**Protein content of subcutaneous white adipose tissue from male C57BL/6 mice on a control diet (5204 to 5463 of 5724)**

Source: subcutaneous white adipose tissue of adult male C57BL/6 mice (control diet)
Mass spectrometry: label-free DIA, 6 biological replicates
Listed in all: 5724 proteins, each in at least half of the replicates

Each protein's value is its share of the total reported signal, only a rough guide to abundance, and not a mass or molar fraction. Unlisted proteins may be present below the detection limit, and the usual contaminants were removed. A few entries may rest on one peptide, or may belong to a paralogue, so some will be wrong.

| rank | gene | description | amount (ppm) | seen in |
| --- | --- | --- | --- | --- |
| 5204 | Slc2a13 | Proton myo-inositol cotransporter | 5.3 | 4/6 |
| 5205 | Wdr45 | WD repeat domain phosphoinositide-interacting protein 4 | 5.3 | 4/6 |
| 5206 | Ep300 | Histone acetyltransferase p300 | 5.3 | 6/6 |
| 5207 | Cys1 | Cystin-1 | 5.3 | 6/6 |
| 5208 | Tbl1xr1 | F-box-like/WD repeat-containing protein TBL1XR1 | 5.3 | 6/6 |
| 5209 | Gramd4 | GRAM domain-containing protein 4 | 5.2 | 4/6 |
| 5210 | Tbpl1 | TATA box-binding protein-like 1 | 5.2 | 6/6 |
| 5211 | Atp9b | Probable phospholipid-transporting ATPase IIB | 5.2 | 6/6 |
| 5212 | Cbs | Cystathionine beta-synthase | 5.2 | 3/6 |
| 5213 | Leprot | Leptin receptor gene-related protein | 5.2 | 6/6 |
| 5214 | Gp1ba | Platelet glycoprotein Ib alpha chain | 5.2 | 5/6 |
| 5215 | Bcar1 | Breast cancer anti-estrogen resistance protein 1 | 5.2 | 6/6 |
| 5216 | Dnajb12 | DnaJ homolog subfamily B member 12 | 5.2 | 5/6 |
| 5217 | Ddhd1 | Phospholipase DDHD1 | 5.2 | 4/6 |
| 5218 | Smad3 | Mothers against decapentaplegic homolog 3 | 5.2 | 5/6 |
| 5219 | Heatr5b | HEAT repeat-containing protein 5B | 5.2 | 6/6 |
| 5220 | Selenbp2 | Selenium-binding protein 2 | 5.2 | 4/6 |
| 5221 | Ppip5k2 | Inositol hexakisphosphate and diphosphoinositol-pentakisphosphate kinase 2 | 5.2 | 6/6 |
| 5222 | Zmiz1/Zmiz2 | Zinc finger MIZ domain-containing protein 1 | 5.2 | 6/6 |
| 5223 | Ubr2 | E3 ubiquitin-protein ligase UBR2 | 5.2 | 6/6 |
| 5224 | Hpgds | Hematopoietic prostaglandin D synthase | 5.2 | 5/6 |
| 5225 | Fst | Follistatin | 5.2 | 6/6 |
| 5226 | Phf24 | PHD finger protein 24 | 5.2 | 4/6 |
| 5227 | Yipf6 | Protein YIPF6 | 5.1 | 5/6 |
| 5228 | Riok3 | Serine/threonine-protein kinase RIO3 | 5.1 | 4/6 |
| 5229 | B4galt7 | Beta-1,4-galactosyltransferase 7 | 5.1 | 6/6 |
| 5230 | Fhip1b | FHF complex subunit HOOK-interacting protein 1B | 5.1 | 6/6 |
| 5231 | Sfr1 | Swi5-dependent recombination DNA repair protein 1 homolog | 5.1 | 5/6 |
| 5232 | Btnl9 | Butyrophilin-like protein 9 | 5.1 | 6/6 |
| 5233 | Myo7a | Unconventional myosin-VIIa | 5.1 | 3/6 |
| 5234 | Cttnbp2nl | CTTNBP2 N-terminal-like protein | 5.1 | 6/6 |
| 5235 | Cand2 | Cullin-associated NEDD8-dissociated protein 2 | 5.1 | 5/6 |
| 5236 | Zbtb8os | Protein archease | 5.1 | 5/6 |
| 5237 | Rps6kc1 | Ribosomal protein S6 kinase delta-1 | 5.1 | 6/6 |
| 5238 | Tmem87b | Transmembrane protein 87B | 5.1 | 6/6 |
| 5239 | Rtn4rl2 | Reticulon-4 receptor-like 2 | 5.1 | 5/6 |
| 5240 | Mogat2 | 2-acylglycerol O-acyltransferase 2 | 5.1 | 6/6 |
| 5241 | Prkab2 | 5'-AMP-activated protein kinase subunit beta-2 | 5.1 | 6/6 |
| 5242 | Nectin2 | Nectin-2 | 5 | 6/6 |
| 5243 | Gas1 | Growth arrest-specific protein 1 | 5 | 6/6 |
| 5244 | Top3b | DNA topoisomerase 3-beta-1 | 5 | 4/6 |
| 5245 | Jtb | Protein JTB | 5 | 5/6 |
| 5246 | Il2rg | Cytokine receptor common subunit gamma | 5 | 4/6 |
| 5247 | Bcat1 | Branched-chain-amino-acid aminotransferase, cytosolic | 5 | 5/6 |
| 5248 | Samd4b | Protein Smaug homolog 2 | 5 | 4/6 |
| 5249 | Mfsd3 | Major facilitator superfamily domain-containing protein 3 | 5 | 5/6 |
| 5250 | Tmem126b | Complex I assembly factor TMEM126B, mitochondrial | 5 | 5/6 |
| 5251 | Pgpep1 | Pyroglutamyl-peptidase 1 | 5 | 5/6 |
| 5252 | Tcaf1 | TRPM8 channel-associated factor 1 | 5 | 6/6 |
| 5253 | Tcf25 | Ribosome quality control complex subunit TCF25 | 5 | 6/6 |
| 5254 | Pex10 | Peroxisome biogenesis factor 10 | 5 | 4/6 |
| 5255 | Pard3 | Partitioning defective 3 homolog | 5 | 5/6 |
| 5256 | Enpp2 | Autotaxin | 5 | 6/6 |
| 5257 | Rasgrp2 | RAS guanyl-releasing protein 2 | 5 | 6/6 |
| 5258 | Rilp | Rab-interacting lysosomal protein | 4.9 | 5/6 |
| 5259 | Col12a1 | Collagen alpha-1(XII) chain | 4.9 | 6/6 |
| 5260 | Tom1l1 | TOM1-like protein 1 | 4.9 | 4/6 |
| 5261 | Prim2 | DNA primase large subunit | 4.9 | 5/6 |
| 5262 | Sbf1 | Myotubularin-related protein 5 | 4.9 | 6/6 |
| 5263 | Sec22a | Vesicle-trafficking protein SEC22a | 4.9 | 6/6 |
| 5264 | Arhgap35 | Rho GTPase-activating protein 35 | 4.9 | 6/6 |
| 5265 | Nmd3 | 60S ribosomal export protein NMD3 | 4.9 | 5/6 |
| 5266 | Cdc73 | Parafibromin | 4.9 | 4/6 |
| 5267 | Cystm1 | Cysteine-rich and transmembrane domain-containing protein 1 | 4.9 | 3/6 |
| 5268 | Tmem106a | Transmembrane protein 106A | 4.9 | 4/6 |
| 5269 | Irf5 | Interferon regulatory factor 5 | 4.9 | 6/6 |
| 5270 | Smarca4 | SWI/SNF-related matrix-associated actin-dependent regulator of chromatin subfamily A member 4 | 4.8 | 6/6 |
| 5271 | Slc38a7 | Sodium-coupled neutral amino acid transporter 7 | 4.8 | 3/6 |
| 5272 | Prkab1 | 5'-AMP-activated protein kinase subunit beta-1 | 4.8 | 6/6 |
| 5273 | Rpp30 | Ribonuclease P protein subunit p30 | 4.8 | 6/6 |
| 5274 | Traf2 | TNF receptor-associated factor 2 | 4.8 | 5/6 |
| 5275 | Tmem192 | Transmembrane protein 192 | 4.8 | 4/6 |
| 5276 | Pex1 | Peroxisomal ATPase PEX1 | 4.8 | 6/6 |
| 5277 | Rin3 | Ras and Rab interactor 3 | 4.8 | 4/6 |
| 5278 | Vwa1 | von Willebrand factor A domain-containing protein 1 | 4.8 | 5/6 |
| 5279 | Mgmt | Methylated-DNA--protein-cysteine methyltransferase | 4.8 | 5/6 |
| 5280 | Mrpl13 | Large ribosomal subunit protein uL13m | 4.8 | 6/6 |
| 5281 | Atp7a | Copper-transporting ATPase 1 | 4.7 | 4/6 |
| 5282 | Ttc4 | Tetratricopeptide repeat protein 4 | 4.7 | 4/6 |
| 5283 | Timp2 | Metalloproteinase inhibitor 2 | 4.7 | 5/6 |
| 5284 | Cachd1 | VWFA and cache domain-containing protein 1 | 4.7 | 6/6 |
| 5285 | Rbm42 | RNA-binding protein 42 | 4.7 | 6/6 |
| 5286 | Ube3b | Ubiquitin-protein ligase E3B | 4.7 | 6/6 |
| 5287 | Grb14 | Growth factor receptor-bound protein 14 | 4.7 | 5/6 |
| 5288 | Slc66a3 | Solute carrier family 66 member 3 | 4.7 | 5/6 |
| 5289 | Gtf2a2 | Transcription initiation factor IIA subunit 2 | 4.7 | 3/6 |
| 5290 | Epg5 | Ectopic P granules protein 5 homolog | 4.7 | 6/6 |
| 5291 | Vldlr | Very low-density lipoprotein receptor | 4.7 | 6/6 |
| 5292 | Plekhm1 | Pleckstrin homology domain-containing family M member 1 | 4.7 | 6/6 |
| 5293 | Ptpn7 | Tyrosine-protein phosphatase non-receptor type 7 | 4.7 | 4/6 |
| 5294 | Ubtf | Nucleolar transcription factor 1 | 4.7 | 3/6 |
| 5295 | Znf326 | DBIRD complex subunit ZNF326 | 4.6 | 5/6 |
| 5296 | Vav3 | Guanine nucleotide exchange factor VAV3 | 4.6 | 5/6 |
| 5297 | Pwp1 | Periodic tryptophan protein 1 homolog | 4.6 | 6/6 |
| 5298 | Ascc3 | Activating signal cointegrator 1 complex subunit 3 | 4.6 | 6/6 |
| 5299 | Gimap8 | GTPase IMAP family member 8 | 4.6 | 6/6 |
| 5300 | Cnot11 | CCR4-NOT transcription complex subunit 11 | 4.6 | 6/6 |
| 5301 | Vav2 | Guanine nucleotide exchange factor VAV2 | 4.6 | 6/6 |
| 5302 | Eif4e2 | Eukaryotic translation initiation factor 4E type 2 | 4.6 | 6/6 |
| 5303 | Dtna | Dystrobrevin alpha | 4.6 | 6/6 |
| 5304 | Otud4 | OTU domain-containing protein 4 | 4.6 | 6/6 |
| 5305 | Fam107b | Protein FAM107B | 4.6 | 6/6 |
| 5306 | Arap3 | Arf-GAP with Rho-GAP domain, ANK repeat and PH domain-containing protein 3 | 4.6 | 5/6 |
| 5307 | Adgrf5 | Adhesion G protein-coupled receptor F5 | 4.6 | 3/6 |
| 5308 | Qtrt1 | Queuine tRNA-ribosyltransferase catalytic subunit 1 | 4.5 | 6/6 |
| 5309 | Col6a5 | Collagen alpha-5(VI) chain | 4.5 | 6/6 |
| 5310 | Pdzrn3 | E3 ubiquitin-protein ligase PDZRN3 | 4.5 | 5/6 |
| 5311 | Armh3 | Armadillo-like helical domain-containing protein 3 | 4.5 | 6/6 |
| 5312 | Gstm7 | Glutathione S-transferase Mu 7 | 4.5 | 3/6 |
| 5313 | Golga5 | Golgin subfamily A member 5 | 4.5 | 6/6 |
| 5314 | Tsc1 | Hamartin | 4.5 | 6/6 |
| 5315 | Plrg1 | Pleiotropic regulator 1 | 4.5 | 6/6 |
| 5316 | Armcx3 | Armadillo repeat-containing X-linked protein 3 | 4.5 | 6/6 |
| 5317 | Slc5a6 | Sodium-dependent multivitamin transporter | 4.5 | 3/6 |
| 5318 | Sgk3 | Serine/threonine-protein kinase Sgk3 | 4.5 | 3/6 |
| 5319 | Prpf3 | U4/U6 small nuclear ribonucleoprotein Prp3 | 4.5 | 3/6 |
| 5320 | Ptgds | Prostaglandin-H2 D-isomerase | 4.5 | 3/6 |
| 5321 | Gpcpd1 | Glycerophosphocholine phosphodiesterase GPCPD1 | 4.4 | 4/6 |
| 5322 | Ppp4r3b | Serine/threonine-protein phosphatase 4 regulatory subunit 3B | 4.4 | 6/6 |
| 5323 | Mapda | N6-Methyl-AMP deaminase | 4.4 | 5/6 |
| 5324 | Nop2 | 28S rRNA (cytosine-C(5))-methyltransferase | 4.4 | 5/6 |
| 5325 | Psip1 | PC4 and SFRS1-interacting protein | 4.4 | 6/6 |
| 5326 | Pacc1 | Proton-activated chloride channel | 4.4 | 6/6 |
| 5327 | Micu2 | Calcium uptake protein 2, mitochondrial | 4.4 | 6/6 |
| 5328 | Wdr6 | tRNA (34-2'-O)-methyltransferase regulator WDR6 | 4.4 | 6/6 |
| 5329 | Ttc39c | Tetratricopeptide repeat protein 39C | 4.4 | 5/6 |
| 5330 | Ccdc80 | Coiled-coil domain-containing protein 80 | 4.4 | 6/6 |
| 5331 | Ssc5d | Soluble scavenger receptor cysteine-rich domain-containing protein SSC5D | 4.4 | 6/6 |
| 5332 | Gba2 | Non-lysosomal glucosylceramidase | 4.4 | 6/6 |
| 5333 | Map3k7 | Mitogen-activated protein kinase kinase kinase 7 | 4.4 | 5/6 |
| 5334 | Ddx47 | Probable ATP-dependent RNA helicase DDX47 | 4.4 | 4/6 |
| 5335 | Slc35b1 | Solute carrier family 35 member B1 | 4.3 | 4/6 |
| 5336 | Thnsl1 | Threonine synthase-like 1 | 4.3 | 6/6 |
| 5337 | Fez2 | Fasciculation and elongation protein zeta-2 | 4.3 | 5/6 |
| 5338 | C1qtnf1 | Complement C1q tumor necrosis factor-related protein 1 | 4.3 | 3/6 |
| 5339 | Tbc1d1 | TBC1 domain family member 1 | 4.3 | 6/6 |
| 5340 | Myh1 | Myosin-1 | 4.3 | 4/6 |
| 5341 | Yars2 | Tyrosine--tRNA ligase, mitochondrial | 4.3 | 6/6 |
| 5342 | Znf830 | Zinc finger protein 830 | 4.3 | 6/6 |
| 5343 | Wdfy3 | WD repeat and FYVE domain-containing protein 3 | 4.3 | 6/6 |
| 5344 | Irak1 | Interleukin-1 receptor-associated kinase 1 | 4.3 | 6/6 |
| 5345 | Slc36a1 | Proton-coupled amino acid transporter 1 | 4.2 | 5/6 |
| 5346 | Ap4s1 | AP-4 complex subunit sigma-1 | 4.2 | 6/6 |
| 5347 | Camk1d | Calcium/calmodulin-dependent protein kinase type 1D | 4.2 | 4/6 |
| 5348 | Cpsf4 | Cleavage and polyadenylation specificity factor subunit 4 | 4.2 | 6/6 |
| 5349 | Chmp7 | Charged multivesicular body protein 7 | 4.2 | 6/6 |
| 5350 | Cdk7 | Cyclin-dependent kinase 7 | 4.2 | 3/6 |
| 5351 | Csnk1g1 | Casein kinase I isoform gamma-1 | 4.2 | 4/6 |
| 5352 | Plekhm2 | Pleckstrin homology domain-containing family M member 2 | 4.2 | 6/6 |
| 5353 | Slc16a10 | Monocarboxylate transporter 10 | 4.2 | 5/6 |
| 5354 | Kpna1 | Importin subunit alpha-5 | 4.2 | 5/6 |
| 5355 | Cask | Peripheral plasma membrane protein CASK | 4.2 | 6/6 |
| 5356 | Foxo1 | Forkhead box protein O1 | 4.2 | 6/6 |
| 5357 | Efemp2 | EGF-containing fibulin-like extracellular matrix protein 2 | 4.2 | 4/6 |
| 5358 | Adam24 | Disintegrin and metalloproteinase domain-containing protein 24 | 4.1 | 6/6 |
| 5359 | P01881 | Ig delta chain C region secreted form | 4.1 | 3/6 |
| 5360 | Bnip3l | BCL2/adenovirus E1B 19 kDa protein-interacting protein 3-like | 4.1 | 6/6 |
| 5361 | Mettl1 | tRNA (guanine-N(7)-)-methyltransferase | 4.1 | 6/6 |
| 5362 | Pi4kb | Phosphatidylinositol 4-kinase beta | 4.1 | 6/6 |
| 5363 | Tbc1d8b | TBC1 domain family member 8B | 4.1 | 6/6 |
| 5364 | Hdac6 | Protein deacetylase HDAC6 | 4.1 | 6/6 |
| 5365 | Skap2 | Src kinase-associated phosphoprotein 2 | 4.1 | 3/6 |
| 5366 | Bcl2l2 | Bcl-2-like protein 2 | 4.1 | 3/6 |
| 5367 | Zfyve26 | Zinc finger FYVE domain-containing protein 26 | 4.1 | 5/6 |
| 5368 | Zc3h4 | Zinc finger CCCH domain-containing protein 4 | 4.1 | 5/6 |
| 5369 | Lrrc14 | Leucine-rich repeat-containing protein 14 | 4.1 | 6/6 |
| 5370 | Acot4 | Peroxisomal succinyl-coenzyme A thioesterase | 4.1 | 4/6 |
| 5371 | Ppig | Peptidyl-prolyl cis-trans isomerase G | 4.1 | 5/6 |
| 5372 | Eif2d | Eukaryotic translation initiation factor 2D | 4.1 | 6/6 |
| 5373 | Wwp2 | NEDD4-like E3 ubiquitin-protein ligase WWP2 | 4.1 | 3/6 |
| 5374 | Tsr1 | Pre-rRNA-processing protein TSR1 homolog | 4.1 | 6/6 |
| 5375 | Grk5 | G protein-coupled receptor kinase 5 | 4 | 6/6 |
| 5376 | Krt19 | Keratin, type I cytoskeletal 19 | 4 | 4/6 |
| 5377 | Stn1 | CST complex subunit STN1 | 4 | 4/6 |
| 5378 | Cpeb2 | Cytoplasmic polyadenylation element-binding protein 2 | 4 | 6/6 |
| 5379 | Gap43 | Neuromodulin | 4 | 5/6 |
| 5380 | Cmc2 | COX assembly mitochondrial protein 2 homolog | 4 | 4/6 |
| 5381 | Padi4 | Protein-arginine deiminase type-4 | 4 | 6/6 |
| 5382 | Tdrkh | Tudor and KH domain-containing protein | 3.9 | 4/6 |
| 5383 | Dbr1 | Lariat debranching enzyme | 3.9 | 6/6 |
| 5384 | Ddx20 | Probable ATP-dependent RNA helicase DDX20 | 3.9 | 6/6 |
| 5385 | Mrpl47 | Large ribosomal subunit protein uL29m | 3.9 | 6/6 |
| 5386 | Prxl2c | Peroxiredoxin-like 2C | 3.9 | 5/6 |
| 5387 | Kxd1 | KxDL motif-containing protein 1 | 3.9 | 4/6 |
| 5388 | Srpx | Sushi-repeat-containing protein SRPX | 3.9 | 5/6 |
| 5389 | Tnnc2 | Troponin C, skeletal muscle | 3.9 | 3/6 |
| 5390 | Heatr6 | HEAT repeat-containing protein 6 | 3.9 | 6/6 |
| 5391 | Wdr5 | WD repeat-containing protein 5 | 3.9 | 6/6 |
| 5392 | Smarcd2 | SWI/SNF-related matrix-associated actin-dependent regulator of chromatin subfamily D member 2 | 3.8 | 6/6 |
| 5393 | Bmper | BMP-binding endothelial regulator protein | 3.8 | 3/6 |
| 5394 | Klhdc4 | Kelch domain-containing protein 4 | 3.8 | 6/6 |
| 5395 | Apbb2 | Amyloid beta precursor protein binding family B member 2 | 3.8 | 6/6 |
| 5396 | Tbl1x | F-box-like/WD repeat-containing protein TBL1X | 3.8 | 4/6 |
| 5397 | Ptpn2 | Tyrosine-protein phosphatase non-receptor type 2 | 3.8 | 5/6 |
| 5398 | Slc37a2 | Glucose-6-phosphate exchanger SLC37A2 | 3.8 | 3/6 |
| 5399 | Rbm27 | RNA-binding protein 27 | 3.8 | 4/6 |
| 5400 | Pxk | PX domain-containing protein kinase-like protein | 3.8 | 6/6 |
| 5401 | Meak7 | MTOR-associated protein MEAK7 | 3.8 | 6/6 |
| 5402 | Otud7b | OTU domain-containing protein 7B | 3.8 | 5/6 |
| 5403 | Psme4 | Proteasome activator complex subunit 4 | 3.8 | 6/6 |
| 5404 | Ints7 | Integrator complex subunit 7 | 3.7 | 5/6 |
| 5405 | Ints8 | Integrator complex subunit 8 | 3.7 | 3/6 |
| 5406 | Ric1 | Guanine nucleotide exchange factor subunit RIC1 | 3.7 | 6/6 |
| 5407 | Usp40 | Ubiquitin carboxyl-terminal hydrolase 40 | 3.7 | 3/6 |
| 5408 | Nelfe | Negative elongation factor E | 3.7 | 4/6 |
| 5409 | D17h6s53e | Uncharacterized protein C6orf47 homolog | 3.7 | 5/6 |
| 5410 | Agrn | Agrin | 3.7 | 6/6 |
| 5411 | Syne1 | Nesprin-1 | 3.7 | 6/6 |
| 5412 | Ndufaf4 | NADH dehydrogenase [ubiquinone] 1 alpha subcomplex assembly factor 4 | 3.7 | 6/6 |
| 5413 | Nipa1 | Magnesium transporter NIPA1 | 3.7 | 4/6 |
| 5414 | Szt2 | KICSTOR complex protein SZT2 | 3.7 | 3/6 |
| 5415 | Prex1 | Phosphatidylinositol 3,4,5-trisphosphate-dependent Rac exchanger 1 protein | 3.7 | 6/6 |
| 5416 | Sh3gl3 | Endophilin-A3 | 3.7 | 3/6 |
| 5417 | Tmem259 | Membralin | 3.6 | 6/6 |
| 5418 | Acsbg1 | Long-chain-fatty-acid--CoA ligase ACSBG1 | 3.6 | 4/6 |
| 5419 | Spast | Spastin | 3.6 | 6/6 |
| 5420 | Jagn1 | Protein jagunal homolog 1 | 3.6 | 3/6 |
| 5421 | Slc9a7 | Sodium/hydrogen exchanger 7 | 3.6 | 4/6 |
| 5422 | Ppwd1 | Peptidylprolyl isomerase domain and WD repeat-containing protein 1 | 3.6 | 6/6 |
| 5423 | Hexim1 | Protein HEXIM1 | 3.6 | 5/6 |
| 5424 | Pomgnt2 | Protein O-linked-mannose beta-1,4-N-acetylglucosaminyltransferase 2 | 3.6 | 5/6 |
| 5425 | Abl2 | Tyrosine-protein kinase ABL2 | 3.6 | 6/6 |
| 5426 | Stag2 | Cohesin subunit SA-2 | 3.6 | 4/6 |
| 5427 | Thoc2 | THO complex subunit 2 | 3.6 | 6/6 |
| 5428 | Spn | Leukosialin | 3.5 | 6/6 |
| 5429 | Igh-VJ558 | Ig heavy chain V region 108A | 3.5 | 5/6 |
| 5430 | Clmp | CXADR-like membrane protein | 3.5 | 4/6 |
| 5431 | Hps3 | BLOC-2 complex member HPS3 | 3.5 | 6/6 |
| 5432 | Wdr33 | pre-mRNA 3' end processing protein WDR33 | 3.5 | 5/6 |
| 5433 | Rxra | Retinoic acid receptor RXR-alpha | 3.5 | 6/6 |
| 5434 | Fbp2 | Fructose-1,6-bisphosphatase isozyme 2 | 3.5 | 4/6 |
| 5435 | Zdhhc20 | Palmitoyltransferase ZDHHC20 | 3.5 | 5/6 |
| 5436 | Peak1 | Inactive tyrosine-protein kinase PEAK1 | 3.5 | 5/6 |
| 5437 | Maf1 | Repressor of RNA polymerase III transcription MAF1 homolog | 3.5 | 4/6 |
| 5438 | Mlf2 | Myeloid leukemia factor 2 | 3.5 | 3/6 |
| 5439 | Lep | Leptin | 3.4 | 5/6 |
| 5440 | Son | Protein SON | 3.4 | 6/6 |
| 5441 | Rab29 | Ras-related protein Rab-7L1 | 3.4 | 3/6 |
| 5442 | Ubr5 | E3 ubiquitin-protein ligase UBR5 | 3.4 | 6/6 |
| 5443 | Ints2 | Integrator complex subunit 2 | 3.4 | 4/6 |
| 5444 | Pip5k1a | Phosphatidylinositol 4-phosphate 5-kinase type-1 alpha | 3.4 | 5/6 |
| 5445 | Stambpl1 | AMSH-like protease | 3.4 | 4/6 |
| 5446 | mt-Co3 | Cytochrome c oxidase subunit 3 | 3.4 | 3/6 |
| 5447 | Sp110 | Sp110 nuclear body protein | 3.4 | 5/6 |
| 5448 | Trpv2 | Transient receptor potential cation channel subfamily V member 2 | 3.4 | 3/6 |
| 5449 | Slc6a6 | Sodium- and chloride-dependent taurine transporter | 3.4 | 5/6 |
| 5450 | Peds1 | Plasmanylethanolamine desaturase 1 | 3.4 | 3/6 |
| 5451 | Ubp1 | Upstream-binding protein 1 | 3.4 | 4/6 |
| 5452 | Bri3 | Membrane protein BRI3 | 3.4 | 4/6 |
| 5453 | Plcl1 | Inactive phospholipase C-like protein 1 | 3.4 | 6/6 |
| 5454 | Vezt | Vezatin | 3.3 | 6/6 |
| 5455 | Filip1l | Filamin A-interacting protein 1-like | 3.3 | 5/6 |
| 5456 | Dcaf11 | DDB1- and CUL4-associated factor 11 | 3.3 | 6/6 |
| 5457 | Wdr43 | WD repeat-containing protein 43 | 3.3 | 4/6 |
| 5458 | Nufip2 | FMR1-interacting protein NUFIP2 | 3.3 | 6/6 |
| 5459 | Rgs3 | Regulator of G-protein signaling 3 | 3.3 | 5/6 |
| 5460 | Paqr7 | Membrane progestin receptor alpha | 3.3 | 5/6 |
| 5461 | Steep1 | STING ER exit protein | 3.3 | 6/6 |
| 5462 | Trpm7 | Transient receptor potential cation channel subfamily M member 7 | 3.3 | 6/6 |
| 5463 | Ctdspl | CTD small phosphatase-like protein | 3.3 | 5/6 |